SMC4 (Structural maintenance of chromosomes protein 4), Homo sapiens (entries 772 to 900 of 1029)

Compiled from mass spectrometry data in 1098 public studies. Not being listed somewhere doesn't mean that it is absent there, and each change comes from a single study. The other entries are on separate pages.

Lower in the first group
- tazemetostat vs DMSO, wild-type HIV-1 infection — human CD4+ T cells infected in vitro with wild-type HIV-1 — 1.9-fold (n=6)
- day 70 vs day 0 of differentiation — human cerebral organoids derived from stem cells — 1.9-fold (n=4)
- day 120 vs day 0 of differentiation — human cerebral organoids derived from stem cells — 2.2-fold (n=4)
- differentiated cells vs stem cells — differentiated epithelial cells of human colon organoids grown in vitro vs stem cells of human colon organoids grown in vitro — 1.6-fold (n=3)
- cortical organoids (IDMA medium) vs undifferentiated iPSCs — 10-week cortical organoids differentiated from human induced pluripotent stem cells vs human induced pluripotent stem cells (UCLiOO017-A-1 line) — 15-fold (n=3)
- cortical organoids (BrainPhys medium) vs undifferentiated iPSCs — 10-week cortical organoids differentiated from human induced pluripotent stem cells vs human induced pluripotent stem cells (UCLiOO017-A-1 line) — 35-fold (n=3)
- everolimus vs DMSO — CT5-3hTERT cancer-associated fibroblast spheroids — 3.3-fold (n=3)
- luminespib vs DMSO — CT5-3hTERT cancer-associated fibroblast spheroids — 2.7-fold (n=3)
- omipalisib vs DMSO — CT5-3hTERT cancer-associated fibroblast spheroids — 3-fold (n=3)
- STM METTL3 inhibitor vs DMSO — secreted proteins in conditioned medium of cultured human cells — 1.4-fold (n=4)
- STM METTL3 inhibitor vs DMSO — cultured human cells — 1.3-fold (n=4)
- 14 days of differentiation (PBS) vs undifferentiated — human neural stem cells differentiated in culture for 14 days vs human neural stem cells in culture — 1.6-fold (n=3)
- 30 days of differentiation vs undifferentiated stem cells — human neocortex-derived neuroepithelial stem cell cultures — 10-fold (n=3)
- 60 days of differentiation vs undifferentiated stem cells — human neocortex-derived neuroepithelial stem cell cultures — 12-fold (n=3)
- 90 days of differentiation vs undifferentiated stem cells — human neocortex-derived neuroepithelial stem cell cultures — 27-fold (n=3)
- 120 days of differentiation vs undifferentiated stem cells — human neocortex-derived neuroepithelial stem cell cultures — 57-fold (n=2)
- embryoid body differentiation vs undifferentiated stem cells — embryoid bodies differentiated from human HS980 embryonic stem cells vs human HS980 embryonic stem cells — 1.4-fold (n=3)
- doxycycline-induced EWSR1-FLI1 knockdown vs untreated — human EW-22 Ewing sarcoma cells with doxycycline-inducible EWSR1-FLI1 shRNA — 1.9-fold (n=3)
- doxycycline-induced EWSR1-ERG knockdown vs untreated — human EW-3 Ewing sarcoma cells with doxycycline-inducible EWSR1-ERG shRNA — 1.7-fold (n=3)
- 5 µM DDI199 (48 h) vs untreated — patient-derived GNS166 glioma stem cells — 2.2-fold (n=3)
- 5 µM FRB56 vs untreated — patient-derived GNS166 glioma stem cells cultured as adherent neural stem cell cultures — 1.7-fold (n=4)
- YRDC knockdown vs control knockdown, both in high threonine medium — human GSC456 glioblastoma stem cells — 1.8-fold (n=4)
- gefitinib-resistant HCC827/GR vs parental HCC827 — human HCC827 lung adenocarcinoma cells — 2.6-fold (n=3)
- cysteine-free medium vs complete medium (24 h) — human HEK293T cells — 1.8-fold (n=4)
- day 12 of hepatogenic differentiation vs day 0 undifferentiated — human induced pluripotent stem cells undergoing hepatogenic differentiation — 4.3-fold (n=4)
- simvastatin (25 µM, 48 h) vs vehicle control — human HepG2 cells — 2.4-fold (n=3, technical repeats)
- sodium butyrate (0.5 mM, 5 days) vs undifferentiated — human HL-60 clone 15 cells — 1.7-fold (n=4)
- sodium butyrate plus IL-5 (5 days) vs undifferentiated — human HL-60 clone 15 cells — 1.5-fold (n=4)
- narciclasine (24 h) vs DMSO — human HMC3 microglial cells — 1.8-fold (n=3)
- CD44 siRNA knockdown vs control — human Hs578T breast cancer cells — 1.4-fold (n=3)
- PHD2 and GSTP1 double knockout vs control — human HT29 colorectal cancer cells — 1.9-fold (n=3)
- 50 µM mitragynine (24 h) vs DMSO vehicle — human HT-29 colorectal adenocarcinoma cells — 1.6-fold (n=5)
- ionizing radiation-induced senescence vs proliferating cells — human hTERT RPE-1 retinal pigment epithelial cells — 13-fold (n=4)
- day 7 vs day 0 of differentiation — human imBMEP-A immortalized bone marrow erythroid progenitor cells — 27-fold (n=8)
- replicative senescent vs proliferative — NP-40-insoluble fraction of human IMR90 lung fibroblasts — 2.5-fold (n=4)
- replicative senescent vs proliferative, both ATP-supplemented — NP-40-insoluble fraction of human IMR90 lung fibroblasts — 2.2-fold (n=4)
- replicative senescent vs proliferative — NP-40-soluble fraction of human IMR90 lung fibroblasts — 2.1-fold (n=4)
- replicative senescent vs proliferative, both ATP-supplemented — NP-40-soluble fraction of human IMR90 lung fibroblasts — 2.2-fold (n=4)
- replicative senescent vs proliferative — total lysate of human IMR90 lung fibroblasts — 2.1-fold (n=4)
- Inflachromene (5 days) vs untreated — proliferative early-passage human IMR90 lung fibroblasts — 8.4-fold (n=3)
- serum starvation (0.01% FBS, 1 day) vs complete medium — proliferative early-passage human IMR90 lung fibroblasts — 3.2-fold (n=3)
- hydrogen peroxide (2 h, lysed 24 h later) vs untreated — proliferative early-passage human IMR90 lung fibroblasts — 1.6-fold (n=3)
- replicative senescence vs proliferative cells — human IMR90 lung fibroblasts — 1.8-fold (n=4)
- replicative senescence vs proliferative — human IMR90 lung fibroblasts — 1.5-fold (n=4)
- replicative senescence vs proliferative, both treated with 8 uM Bortezomib for 4 h — human IMR90 lung fibroblasts — 1.5-fold (n=4)
- induced hepatocytes vs iPSCs, both control — induced hepatocytes differentiated from human iPSCs in culture vs human induced pluripotent stem cells — quantified only in iPSC control (n=5)
- Ngn2-induced neurons (18 days) vs hiPSCs — human hiPSC-derived Ngn2-induced neurons vs human hiPSCs — 3.3-fold (n=2)
- day 8 vs day 0 of neuronal differentiation — H9 human embryonic stem cells differentiating into induced neurons by NGN2 induction — 1.5-fold (n=2)
- day 10 vs day 0 of neuronal differentiation — H9 human embryonic stem cells differentiating into induced neurons by NGN2 induction — 1.5-fold (n=2)
- day 12 vs day 0 of neuronal differentiation — H9 human embryonic stem cells differentiating into induced neurons by NGN2 induction — 1.7-fold (n=2)
- 9 days of differentiation vs undifferentiated iPSCs — human iPSC-derived NGN2-induced glial-free excitatory neurons (igNeurons) differentiated from iPSCs — 10-fold (n=3)
- day 40 neurons vs undifferentiated iPSCs — human iPSC-derived NGN2-induced glial-free excitatory neurons (igNeurons) differentiated from iPSCs — 7.2-fold (n=3)
- day 7 of neuronal induction vs undifferentiated iPSCs — human iPSC-derived cells carrying doxycycline-inducible NGN2, cultured feeder-free — 4.7-fold (n=3)
- day 14 of neuronal induction vs undifferentiated iPSCs — human iPSC-derived cells carrying doxycycline-inducible NGN2, cultured feeder-free — 2.6-fold (n=3)
- pro-fibrotic conditions (no bFGF, higher seeding density) vs control (bFGF) — decellularized extracellular matrix deposited by iPSC-derived cardiac fibroblasts — 2.1-fold (n=3)
- day 60 vs day 5 of maturation, wild type — human iPSC-derived cardiomyocytes — 6.9-fold (n=3)
- day 60 vs day 5 of maturation, cTnC D65A mutant — human iPSC-derived cardiomyocytes — 25-fold (n=3)
- iPSC-derived endothelial cells (day 21) vs undifferentiated iPSCs — human iPSC-derived endothelial cells vs human induced pluripotent stem cells — 3.8-fold (n=3)
- day 17 of differentiation vs day 0 — human induced pluripotent stem cells differentiated into keratinocytes in culture — 3.6-fold (n=5)
- day 7 of neuronal differentiation vs undifferentiated iPSCs — human KOLF2.1J iPSCs differentiated into neurons in culture — 3.5-fold (n=5)
- day 10 of neuronal differentiation vs undifferentiated iPSCs — human KOLF2.1J iPSCs differentiated into neurons in culture — 5.9-fold (n=5)
- day 14 of neuronal differentiation vs undifferentiated iPSCs — human KOLF2.1J iPSCs differentiated into neurons in culture — 6.8-fold (n=5)
- day 21 of neuronal differentiation vs undifferentiated iPSCs — human KOLF2.1J iPSCs differentiated into neurons in culture — 5.5-fold (n=5)
- day 28 of neuronal differentiation vs undifferentiated iPSCs — human KOLF2.1J iPSCs differentiated into neurons in culture — 9.8-fold (n=5)
- day 5 vs day 0 of doxycycline-induced NGN3 differentiation — human NGN3-inducible iPSC-derived neurons (NGN3m line) differentiated in culture — 2.1-fold (n=3)
- day 5 vs day 3 of doxycycline-induced NGN3 differentiation — human NGN3-inducible iPSC-derived neurons (NGN3m line) differentiated in culture — 2.2-fold (n=3)
- day 4 of differentiation vs day 0 iPSCs — human Ff-I01 iPSCs differentiated into hepatocyte-like cells in 2D culture — 1.6-fold (n=2)
- day 7 of differentiation vs day 0 iPSCs — human Ff-I01 iPSCs differentiated into hepatocyte-like cells in 2D culture — 2.7-fold (n=3)
- day 9 of differentiation vs day 0 iPSCs — human Ff-I01 iPSCs differentiated into hepatocyte-like cells in 2D culture — 2.7-fold (n=3)
- day 11 of differentiation vs day 0 iPSCs — human Ff-I01 iPSCs differentiated into hepatocyte-like cells in 2D culture — 3.1-fold (n=3); this study has 3 more such comparisons
- basal-out suspension culture vs Matrigel culture, both in differentiation medium for 6 days — human jejunal enteroids derived from adult stem cells — 2.6-fold (n=4)
- apical-out suspension culture vs Matrigel culture, both in differentiation medium for 6 days — human jejunal enteroids derived from adult stem cells — 14-fold (n=4)
- PMA vs untreated, in SNORD98-inactivated cells — human K562 cells with SNORD98 gene inactivated — 1.7-fold (n=4)
- PMA vs untreated, in SNORD91A-inactivated cells — human K562 cells with SNORD91A gene inactivated — 1.9-fold (n=4)
- differentiation day 1 (24 h) vs proliferating myoblasts (day -1) — immortalized human KM155C25 skeletal muscle satellite cells — 1.6-fold (n=3)
- differentiation day 2 (48 h) vs proliferating myoblasts (day -1) — immortalized human KM155C25 skeletal muscle satellite cells — 2.3-fold (n=3)
- differentiation day 3 (72 h) vs proliferating myoblasts (day -1) — immortalized human KM155C25 skeletal muscle satellite cells — 2.8-fold (n=3)
- differentiation day 4 (96 h) vs proliferating myoblasts (day -1) — immortalized human KM155C25 skeletal muscle satellite cells — 3-fold (n=3)
- apalutamide-resistant vs parental — human LNCaP prostate cancer cells grown as 3D organoids in matrix — 2.1-fold (n=4)
- 10 nM R1881 vs ethanol vehicle — human LNCaP cells grown in charcoal-stripped serum medium — 5.4-fold (n=3)
- day 15 of differentiation vs day 0, wild type — human LUHMES cells differentiated towards neurons in culture — 4.8-fold (n=3)
- M2 macrophages vs monocytes — monocyte-derived myeloid cells from healthy human blood donors vs monocytes from healthy human blood donors — 2.8-fold (n=3)
- TGF-β1 (10 days) vs untreated — human MCF10A cells — 1.3-fold (n=2)
- STARD7 shRNA knockdown vs control shRNA — human MCF7 breast cancer cells — 1.6-fold (n=3)
- fulvestrant (15 days) vs untreated — human MCF7 breast cancer cells — quantified only in control (n=3)
- palbociclib (7 days) vs DMSO, in serum-containing medium — human MDA-MB-231 breast cancer cells — 2.5-fold (n=2)
- palbociclib (7 days) vs DMSO, serum-free medium for the last 24 h — human MDA-MB-231 breast cancer cells — 2.4-fold (n=3)
- palbociclib (7 days) vs DMSO — serum-free culture medium of human MDA-MB-231 breast cancer cells — 1.9-fold (n=3)
- doxycycline-induced CTTN knockdown vs uninduced — Mel-167 circulating melanoma tumor cell line with doxycycline-inducible CTTN shRNA — 1.8-fold (n=3)
- day 2 vs day 0 of adipogenic induction, no inhibitor — human mesenchymal stem cells during induced adipogenic differentiation — 1.8-fold (n=3)
- doxycycline-induced EWSR1-FLI1 knockdown vs untreated — human MHH-ES-1 Ewing sarcoma cells with doxycycline-inducible EWSR1-FLI1 shRNA — 2.6-fold (n=3)
- JPH203 vs untreated — human MIA PaCa-2 pancreatic cancer cells — 1.3-fold (n=3)
- palbociclib (24 h) vs DMSO — human MM.1S multiple myeloma cells — 1.5-fold (n=2)
- YKL-06-102 (24 h) vs DMSO — human MM.1S multiple myeloma cells — 1.4-fold (n=2)
- E14 (1 µM, 18 h) vs DMSO — human MM.1S multiple myeloma cells — 1.7-fold (n=4)
- PMA vs untreated — human MO3.13 oligodendroglial cell line — 1.8-fold (n=3)
- crenolanib plus HPI-1 combination vs DMSO control — human MOLM-14 acute myeloid leukemia cells — 1.4-fold (n=3)
- 100 nM crenolanib vs DMSO control — extracellular vesicles secreted by human MOLM-14 acute myeloid leukemia cells — 1.8-fold (n=3)
- 10 nM crenolanib plus 50 nM HPI-1 vs DMSO control — extracellular vesicles secreted by human MOLM-14 acute myeloid leukemia cells — 1.8-fold (n=3)
- differentiation time point 10 vs time point 1 — human iPSC-derived patterned motor neurons — 2.5-fold (n=2)
- differentiation medium vs proliferation medium — immortalized human skeletal muscle cells (7304.1 line) in differentiation medium vs immortalized human skeletal muscle cells (7304.1 line) in proliferation medium — 1.6-fold (n=3)
- day 10 vs day 1 of differentiation, without IGF1 — primary human myotubes differentiated in culture from skeletal muscle myoblasts in serum-free medium — 3.8-fold (n=4)
- day 10 vs day 1 of differentiation, with IGF1 — primary human myotubes differentiated in culture from skeletal muscle myoblasts in serum-free medium — 2.6-fold (n=4)
- ALKAL2 with lorlatinib vs ALKAL2 alone, 24 h — human NB1 neuroblastoma cells — 1.4-fold (n=2)
- doxycycline-induced CDS2 knockout vs DMSO vehicle — human OMM2.5 uveal melanoma cells expressing Cas9 with a doxycycline-inducible CDS2 sgRNA — 1.8-fold (n=3)
- BCL2 inhibitor (72 h) vs DMSO — human high-grade serous ovarian cancer cells — 1.5-fold (n=3)
- MEK inhibitor (72 h) vs DMSO — human high-grade serous ovarian cancer cells — 1.6-fold (n=3)
- RMC-7977 (168 h) vs DMSO — human PANC-1 pancreatic cancer cells — 1.8-fold (n=3)
- day 59 duct-like organoids vs day 13 pancreatic progenitors — pancreatic cells differentiated in vitro from human embryonic stem cell line HUES8 — 2-fold (n=3)
- 5 uM brequinar (24 h) vs DMSO — human PaTu-8902 pancreatic cancer cells — 1.4-fold (n=3)
- 500 nM brequinar (7 days) vs DMSO — human PaTu-8902 pancreatic cancer cells — 1.4-fold (n=3)
- 5 uM brequinar (7 days) vs DMSO — human PaTu-8902 pancreatic cancer cells — 1.4-fold (n=3)
- compound T (48 h) vs DMSO — human PC3 cells — 1.8-fold (n=3)
- β-boswellic acid (50 µM, 48 h) vs untreated — human PC-3 prostate cancer cells — 1.7-fold (n=3)
- day 3 vs day 0 of neuronal induction, 2D culture — human ReNcell neural stem cells differentiated into neurons — 2.2-fold (n=2)
- day 8 vs day 0 of neuronal induction, 2D culture — human ReNcell neural stem cells differentiated into neurons — 4.3-fold (n=2)
- day 18 vs day 0 of neuronal induction, 2D culture — human ReNcell neural stem cells differentiated into neurons — 3.4-fold (n=2)
- day 3 vs day 0 of neuronal induction, 3D culture — human ReNcell neural stem cells differentiated into neurons — 1.6-fold (n=2); this study has 2 more such comparisons
- palbociclib 6 days vs 2 days — human RPE1 cells arrested in G1 with palbociclib — 1.7-fold (n=3)
- 10 µM TBBPA vs DMSO (8 days) — in vitro differentiated human SGBS adipocytes — 1.7-fold (n=4)
- retinoic acid (7 days) vs vehicle — human SH-SY5Y neuroblastoma cells — 3.1-fold (n=3)
- differentiated vs undifferentiated, wild type — human SH-SY5Y neuroblastoma cells — 1.7-fold (n=3)
- FT671 vs DMSO, undifferentiated — human SH-SY5Y neuroblastoma cells — 1.6-fold (n=3)
- retinoic acid in 10% FBS for 6 days vs undifferentiated — human SH-SY5Y neuroblastoma cells — 1.7-fold (n=3)
- retinoic acid then retinoic acid plus TPA in 10% FBS for 6 days vs undifferentiated — human SH-SY5Y neuroblastoma cells — 2-fold (n=3)
- differentiation for 10 days vs undifferentiated, wild type — human SH-SY5Y neuroblastoma cells — 9.7-fold (n=3)
- 10-fold excess cysteine vs complete medium (24 h) — human SKBR3 cells — 1.8-fold (n=3)
- doxycycline-induced EWSR1-FLI1 knockdown vs untreated — human SK-ES-1 Ewing sarcoma cells with doxycycline-inducible EWSR1-FLI1 shRNA — 1.6-fold (n=3)
- FB23-2 (8 µM, 24 h) vs DMSO — patient-derived SU-DIPGXIII diffuse midline glioma cells — 2.6-fold (n=3)